NPEPPS, Uncharacterized protein in Gallus gallus

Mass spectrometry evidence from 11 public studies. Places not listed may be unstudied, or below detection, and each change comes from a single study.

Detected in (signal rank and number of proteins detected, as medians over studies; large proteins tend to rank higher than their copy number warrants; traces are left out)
- brain; rank 210 of 6300 (1 study)
- bursa of Fabricius (Gallus gallus with Reticuloendotheliosis virus); rank 250 of 5600 (1 study)
- midbrain; rank 310 of 5800 (1 study)
- embryonic fibroblasts; rank 210 of 2300 (1 study)
- chondrogenic micromass culture; rank 430 of 5900 (1 study)
- DT40 cells; rank 440 of 4100 (1 study)
- breast muscle; rank 270 of 840 (2 studies, 250 to 290)
- liver; rank 640 of 3300 (2 studies, 590 to 700)
- skeletal muscle; rank 600 of 1000 (1 study)

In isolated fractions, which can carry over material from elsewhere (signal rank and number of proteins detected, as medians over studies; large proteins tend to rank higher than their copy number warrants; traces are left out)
- pectoralis major muscle, sarcoplasmic reticulum; rank 210 of 1700 (1 study)

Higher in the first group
- day 15 vs day 1 of chondrogenic culture [chondrogenic micromass cultures from chicken embryonic limb bud chondroprogenitor cells]: 1.6x (n=3)